Title: mic60 – MICOS complex subunit mic60 in Neurospora crassa

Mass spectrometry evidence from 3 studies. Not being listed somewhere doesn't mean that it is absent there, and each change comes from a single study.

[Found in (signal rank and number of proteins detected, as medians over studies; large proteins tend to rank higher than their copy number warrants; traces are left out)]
  conidia | no. 140 of 3600 (1 study)
  mycelium | no. 260 of 3600 (1 study)
  cultured cells | no. 300 of 3200 (2 studies, 260 to 340)